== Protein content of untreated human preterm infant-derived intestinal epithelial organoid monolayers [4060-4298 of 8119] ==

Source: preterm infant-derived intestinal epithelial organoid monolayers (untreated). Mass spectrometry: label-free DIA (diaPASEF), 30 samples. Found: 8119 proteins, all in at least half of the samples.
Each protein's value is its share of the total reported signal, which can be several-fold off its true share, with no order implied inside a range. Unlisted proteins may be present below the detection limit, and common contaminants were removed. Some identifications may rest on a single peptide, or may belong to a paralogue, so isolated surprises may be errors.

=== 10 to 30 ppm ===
Gene name	Accession	Protein name
AAGAB	Q6PD74	Alpha- and gamma-adaptin-binding protein p34
ABCC1	P33527	Multidrug resistance-associated protein 1
AIDA	Q96BJ3	Axin interactor, dorsalization-associated protein
AKAP13	Q12802	A-kinase anchor protein 13
AKT1	P31749	RAC-alpha serine/threonine-protein kinase
ALCAM	Q13740	CD166 antigen
AP1S3	Q96PC3	AP-1 complex subunit sigma-3
APIP	Q96GX9	Methylthioribulose-1-phosphate dehydratase
APOL1	O14791	Apolipoprotein L1
APOL2	Q9BQE5	Apolipoprotein L2
AQR	O60306	RNA helicase aquarius
ARFRP1	Q13795	ADP-ribosylation factor-related protein 1
ARL3	P36405	ADP-ribosylation factor-like protein 3
ATG9A	Q7Z3C6	Autophagy-related protein 9A
ATP4A	P20648	Potassium-transporting ATPase alpha chain 1
ATP6V0A2	Q9Y487	V-type proton ATPase 116 kDa subunit a 2
ATPAF2	Q8N5M1	ATP synthase mitochondrial F1 complex assembly factor 2
ATXN2	Q99700	Ataxin-2
B4GALT4	O60513	Beta-1,4-galactosyltransferase 4
BCAM	P50895	Basal cell adhesion molecule
BICDL2	A1A5D9	BICD family-like cargo adapter 2
BLVRA	P53004	Biliverdin reductase A
BOLA3	Q53S33	BolA-like protein 3
C17orf78	Q8N4C9	Uncharacterized protein C17orf78
CADM4	Q8NFZ8	Cell adhesion molecule 4
CALCOCO1	Q9P1Z2	Calcium-binding and coiled-coil domain-containing protein 1
CARD19	Q96LW7	Caspase recruitment domain-containing protein 19
CAVIN1	Q6NZI2	Caveolae-associated protein 1
CCDC28A	Q8IWP9	Coiled-coil domain-containing protein 28A
CCNYL1	Q8N7R7	Cyclin-Y-like protein 1
CDC42BPA	Q5VT25	Serine/threonine-protein kinase MRCK alpha
CDC42BPG	Q6DT37	Serine/threonine-protein kinase MRCK gamma
CDK19	Q9BWU1	Cyclin-dependent kinase 19
CDK9	P50750	Cyclin-dependent kinase 9
CES3	Q6UWW8	Carboxylesterase 3
CETN2	P41208	Centrin-2
CFAP20	Q9Y6A4	Cilia- and flagella-associated protein 20
CHMP7	Q8WUX9	Charged multivesicular body protein 7
CHPF	Q8IZ52	Chondroitin sulfate synthase 2
CLDN15	P56746	Claudin-15
CNOT10	Q9H9A5	CCR4-NOT transcription complex subunit 10
CNOT7	Q9UIV1	CCR4-NOT transcription complex subunit 7
CRNKL1	Q9BZJ0	Crooked neck-like protein 1
CRYM	Q14894	Ketimine reductase mu-crystallin
CTDNEP1	O95476	CTD nuclear envelope phosphatase 1
CTH	P32929	Cystathionine gamma-lyase
CYBA	P13498	Cytochrome b-245 light chain
DENND2D	Q9H6A0	DENN domain-containing protein 2D
DHX30	Q7L2E3	ATP-dependent RNA helicase DHX30
DHX37	Q8IY37	Probable ATP-dependent RNA helicase DHX37
DNM3	Q9UQ16	Dynamin-3
DPM3	Q9P2X0	Dolichol-phosphate mannosyltransferase subunit 3
DR1	Q01658	Protein Dr1
DUSP23	Q9BVJ7	Dual specificity protein phosphatase 23
EBNA1BP2	Q99848	Probable rRNA-processing protein EBP2
EDC3	Q96F86	Enhancer of mRNA-decapping protein 3
EDEM3	Q9BZQ6	ER degradation-enhancing alpha-mannosidase-like protein 3
EIF1	P41567	Eukaryotic translation initiation factor 1
EIF1B	O60739	Eukaryotic translation initiation factor 1b
EIF2B1	Q14232	Translation initiation factor eIF2B subunit alpha
EIF2B3	Q9NR50	Translation initiation factor eIF2B subunit gamma
ELP3	Q9H9T3	Elongator complex protein 3
ERBB3	P21860	Receptor tyrosine-protein kinase erbB-3
EXOSC1	Q9Y3B2	Exosome complex component CSL4
F10	P00742	Coagulation factor X
FAM135A	Q9P2D6	Protein FAM135A
FAM234A	Q9H0X4	Protein FAM234A
FAM83F	Q8NEG4	Protein FAM83F
FAR2	Q96K12	Fatty acyl-CoA reductase 2
FKBP10	Q96AY3	Peptidyl-prolyl cis-trans isomerase FKBP10
GBA3	Q9H227	Cytosolic beta-glucosidase
GIT1	Q9Y2X7	ARF GTPase-activating protein GIT1
GNL3	Q9BVP2	Guanine nucleotide-binding protein-like 3
GPAT3	Q53EU6	Glycerol-3-phosphate acyltransferase 3
GPATCH1	Q9BRR8	G patch domain-containing protein 1
GPR89A/GPR89B	B7ZAQ6	Golgi pH regulator A
GPT	P24298	Alanine aminotransferase 1
GSK3A	P49840	Glycogen synthase kinase-3 alpha
GSPT2	Q8IYD1	Eukaryotic peptide chain release factor GTP-binding subunit ERF3B
GSTM4	Q03013	Glutathione S-transferase Mu 4
GTF3C2	Q8WUA4	General transcription factor 3C polypeptide 2
GTPBP4	Q9BZE4	GTP-binding protein 4
GXYLT1	Q4G148	Glucoside xylosyltransferase 1
HDAC6	Q9UBN7	Protein deacetylase HDAC6
HEATR5A	Q86XA9	HEAT repeat-containing protein 5A
HEATR5B	Q9P2D3	HEAT repeat-containing protein 5B
HECTD1	Q9ULT8	E3 ubiquitin-protein ligase HECTD1
INPP5A	Q14642	Inositol polyphosphate-5-phosphatase A
INTS4	Q96HW7	Integrator complex subunit 4
IRAK4	Q9NWZ3	Interleukin-1 receptor-associated kinase 4
ITFG1	Q8TB96	T-cell immunomodulatory protein
ITPKC	Q96DU7	Inositol-trisphosphate 3-kinase C
IWS1	Q96ST2	Protein IWS1 homolog
KDM4B	O94953	Lysine-specific demethylase 4B
KDM5B	Q9UGL1	Lysine-specific demethylase 5B
KLC1	Q07866	Kinesin light chain 1
KSR1	Q8IVT5	Kinase suppressor of Ras 1
LARP4	Q71RC2	La-related protein 4
LARP7	Q4G0J3	La-related protein 7
LGALS8	O00214	Galectin-8
LONP2	Q86WA8	Lon protease homolog 2, peroxisomal
LPIN1	Q14693	Phosphatidate phosphatase LPIN1
LRATD1	Q96KN4	Protein LRATD1
LRRC8D	Q7L1W4	Volume-regulated anion channel subunit LRRC8D
LYRM2	Q9NU23	LYR motif-containing protein 2
LZTFL1	Q9NQ48	Leucine zipper transcription factor-like protein 1
MAGI3	Q5TCQ9	Membrane-associated guanylate kinase, WW and PDZ domain-containing protein 3
MCEE	Q96PE7	Methylmalonyl-CoA epimerase, mitochondrial
MECP2	P51608	Methyl-CpG-binding protein 2
MPP7	Q5T2T1	MAGUK p55 subfamily member 7
MT2A	P02795	Metallothionein-2
MTARC1	Q5VT66	Mitochondrial amidoxime-reducing component 1
MTHFS	P49914	5-formyltetrahydrofolate cyclo-ligase
NAB2	Q15742	NGFI-A-binding protein 2
NAXD	Q8IW45	ATP-dependent (S)-NAD(P)H-hydrate dehydratase
NELFB	Q8WX92	Negative elongation factor B
NIPA1	Q7RTP0	Magnesium transporter NIPA1
NME7	Q9Y5B8	Nucleoside diphosphate kinase homolog 7
NMT2	O60551	Glycylpeptide N-tetradecanoyltransferase 2
NRF1	Q16656	Nuclear respiratory factor 1
OXA1L	Q15070	Mitochondrial inner membrane protein OXA1L
PALM3	A6NDB9	Paralemmin-3
PARL	Q9H300	Presenilin-associated rhomboid-like protein, mitochondrial
PARN	O95453	Poly(A)-specific ribonuclease PARN
PARP14	Q460N5	Protein mono-ADP-ribosyltransferase PARP14
PATL1	Q86TB9	Protein PAT1 homolog 1
PAXX	Q9BUH6	Protein PAXX
PES1	O00541	Pescadillo homolog
PGAP1	Q75T13	GPI inositol-deacylase
PGCKA1	Q8IY42	PDCD10 and GCKIII kinases-associated protein 1
PHLDA2	Q53GA4	Pleckstrin homology-like domain family A member 2
PHYKPL	Q8IUZ5	5-phosphohydroxy-L-lysine phospho-lyase
PIK3C3	Q8NEB9	Phosphatidylinositol 3-kinase catalytic subunit type 3
PITHD1	Q9GZP4	PITH domain-containing protein 1
PLBD2	Q8NHP8	Putative phospholipase B-like 2
PLEKHF2	Q9H8W4	Pleckstrin homology domain-containing family F member 2
POLR2C	P19387	DNA-directed RNA polymerase II subunit RPB3
POLR2G	P62487	DNA-directed RNA polymerase II subunit RPB7
POM121	Q96HA1	Nuclear envelope pore membrane protein POM 121
PPIL3	Q9H2H8	Peptidyl-prolyl cis-trans isomerase-like 3
PPP1R2	P41236	Protein phosphatase inhibitor 2
PPP1R21	Q6ZMI0	Protein phosphatase 1 regulatory subunit 21
PPP1R9B	Q96SB3	Neurabin-2
PPP4R2	Q9NY27	Serine/threonine-protein phosphatase 4 regulatory subunit 2
PRODH	O43272	Proline dehydrogenase 1, mitochondrial
PRORP	O15091	Mitochondrial ribonuclease P catalytic subunit
PRPSAP1	Q14558	Phosphoribosyl pyrophosphate synthase-associated protein 1
PTPRA	P18433	Receptor-type tyrosine-protein phosphatase alpha
PYROXD1	Q8WU10	Pyridine nucleotide-disulfide oxidoreductase domain-containing protein 1
RAB11A	P62491	Ras-related protein Rab-11A
RAB20	Q9NX57	Ras-related protein Rab-20
RABGAP1	Q9Y3P9	Rab GTPase-activating protein 1
RABGEF1	Q9UJ41	Rab5 GDP/GTP exchange factor
RBM7	Q9Y580	RNA-binding protein 7
RHBDF1	Q96CC6	Inactive rhomboid protein 1
RNF114	Q9Y508	E3 ubiquitin-protein ligase RNF114
RNF40	O75150	E3 ubiquitin-protein ligase BRE1B
RRM2B	Q7LG56	Ribonucleoside-diphosphate reductase subunit M2 B
RRP12	Q5JTH9	RRP12-like protein
SBF1	O95248	Myotubularin-related protein 5
SCAF1	Q9H7N4	Splicing factor, arginine/serine-rich 19
SERPINB8	P50452	Serpin B8
SGMS1	Q86VZ5	Phosphatidylcholine:ceramide cholinephosphotransferase 1
SH3BP4	Q9P0V3	SH3 domain-binding protein 4
SH3RF1	Q7Z6J0	E3 ubiquitin-protein ligase SH3RF1
SH3YL1	Q96HL8	SH3 domain-containing YSC84-like protein 1
SIRT2	Q8IXJ6	NAD-dependent protein deacetylase sirtuin-2
SKIC2	Q15477	Superkiller complex protein 2
SLC25A25	Q6KCM7	Mitochondrial adenyl nucleotide antiporter SLC25A25
SLC26A2	P50443	Sulfate transporter
SLC5A3	P53794	Sodium/myo-inositol cotransporter
SMAD4	Q13485	Mothers against decapentaplegic homolog 4
SNAPIN	O95295	SNARE-associated protein Snapin
SNX7	Q9UNH6	Sorting nexin-7
SORBS1	Q9BX66	Sorbin and SH3 domain-containing protein 1
SOWAHB	A6NEL2	Ankyrin repeat domain-containing protein SOWAHB
SPTBN2	O15020	Spectrin beta chain, non-erythrocytic 2
SRCAP	Q6ZRS2	Helicase SRCAP
STARD7	Q9NQZ5	StAR-related lipid transfer protein 7, mitochondrial
STK4	Q13043	Serine/threonine-protein kinase 4
STRIP1	Q5VSL9	Striatin-interacting protein 1
STX8	Q9UNK0	Syntaxin-8
SUPT4H1	P63272	Transcription elongation factor SPT4
TAF5L	O75529	TAF5-like RNA polymerase II p300/CBP-associated factor-associated factor 65 kDa subunit 5L
TAF7	Q15545	Transcription initiation factor TFIID subunit 7
TANC1	Q9C0D5	Protein TANC1
TBC1D10B	Q4KMP7	TBC1 domain family member 10B
TBC1D5	Q92609	TBC1 domain family member 5
TEFM	Q96QE5	Transcription elongation factor, mitochondrial
THG1L	Q9NWX6	Probable tRNA(His) guanylyltransferase
TLCD2	A6NGC4	TLC domain-containing protein 2
TMCC3	Q9ULS5	Transmembrane and coiled-coil domain protein 3
TMEM192	Q8IY95	Transmembrane protein 192
TMEM59	Q9BXS4	Transmembrane protein 59
TOR1B	O14657	Torsin-1B
TOR4A	Q9NXH8	Torsin-4A
TP53BP2	Q13625	Apoptosis-stimulating of p53 protein 2
TRAPPC10	P48553	Trafficking protein particle complex subunit 10
TRAPPC12	Q8WVT3	Trafficking protein particle complex subunit 12
TRAPPC2/TRAPPC2B	P0DI81	Trafficking protein particle complex subunit 2
TRAPPC6B	Q86SZ2	Trafficking protein particle complex subunit 6B
TRIM5	Q9C035	Tripartite motif-containing protein 5
TRIM56	Q9BRZ2	E3 ubiquitin-protein ligase TRIM56
TRIQK	Q629K1	Triple QxxK/R motif-containing protein
TRMT5	Q32P41	tRNA (guanine(37)-N(1))-methyltransferase
TRMT61B	Q9BVS5	tRNA (adenine(58)-N(1))-methyltransferase, mitochondrial
TRPC4	Q9UBN4	Short transient receptor potential channel 4
TTC7A	Q9ULT0	Tetratricopeptide repeat protein 7A
TXNL4A	P83876	Thioredoxin-like protein 4A
TYK2	P29597	Non-receptor tyrosine-protein kinase TYK2
UBA7	P41226	Ubiquitin-like modifier-activating enzyme 7
UBAC2	Q8NBM4	Ubiquitin-associated domain-containing protein 2
UBE2G2	P60604	Ubiquitin-conjugating enzyme E2 G2
UBL3	O95164	Ubiquitin-like protein 3
UBL4A	P11441	Ubiquitin-like protein 4A
UNC119B	A6NIH7	Protein unc-119 homolog B
UNC13B	O14795	Protein unc-13 homolog B
USP15	Q9Y4E8	Ubiquitin carboxyl-terminal hydrolase 15
VCPIP1	Q96JH7	Deubiquitinating protein VCPIP1
VMA21	Q3ZAQ7	Vacuolar ATPase assembly integral membrane protein VMA21
VPS16	Q9H269	Vacuolar protein sorting-associated protein 16 homolog
VPS33A	Q96AX1	Vacuolar protein sorting-associated protein 33A
VPS33B	Q9H267	Vacuolar protein sorting-associated protein 33B
VPS39	Q96JC1	Vam6/Vps39-like protein
VTI1B	Q9UEU0	Vesicle transport through interaction with t-SNAREs homolog 1B
VWA8	A3KMH1	von Willebrand factor A domain-containing protein 8
WASHC3	Q9Y3C0	WASH complex subunit 3
WDR37	Q9Y2I8	WD repeat-containing protein 37
WDR44	Q5JSH3	WD repeat-containing protein 44
WFS1	O76024	Wolframin
XPOT	O43592	Exportin-T
YIF1B	Q5BJH7	Protein YIF1B
YME1L1	Q96TA2	ATP-dependent zinc metalloprotease YME1L1
ZC3H7B	Q9UGR2	Zinc finger CCCH domain-containing protein 7B
ZDHHC20	Q5W0Z9	Palmitoyltransferase ZDHHC20
ZDHHC5	Q9C0B5	Palmitoyltransferase ZDHHC5
ZNF622	Q969S3	Cytoplasmic 60S subunit biogenesis factor ZNF622
ZNF638	Q14966	Zinc finger protein 638
ZNRF2	Q8NHG8	E3 ubiquitin-protein ligase ZNRF2